Title: FBP1 (Fructose-1,6-bisphosphatase___(1 of 1) PTHR30447//PTHR30447:SF0 - FRUCTOSE-1,6-BISPHOSPHATASE CLASS 2 // FRUCTOSE-1,6-BISPHOSPHATASE 1 CLASS 2-RELATED), Chlamydomonas reinhardtii [CHLRE_07g338451v5]

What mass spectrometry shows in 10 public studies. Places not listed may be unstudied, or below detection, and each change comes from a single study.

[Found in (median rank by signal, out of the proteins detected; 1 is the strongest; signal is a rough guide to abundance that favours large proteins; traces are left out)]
cultured cells — #190 of 1900 (10 studies, middle half 160 to 250)

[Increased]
high light for 24 h vs normal light [Chlamydomonas reinhardtii cells grown photoautotrophically in TP medium (strains CC-124, CC-125 and CC-4375 IFT46::YFP)]: 3.1× (n=12)

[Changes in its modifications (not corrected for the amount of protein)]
S356 phosphorylation (CHLRE_07g338451v5): high light for 24 h vs normal light [Chlamydomonas reinhardtii cells grown photoautotrophically in TP medium (strains CC-124, CC-125 and CC-4375 IFT46::YFP)]: 2.5× lower (n=12)
S361 phosphorylation (CHLRE_07g338451v5): high light for 24 h vs normal light [Chlamydomonas reinhardtii cells grown photoautotrophically in TP medium (strains CC-124, CC-125 and CC-4375 IFT46::YFP)]: 8.9× lower (n=12)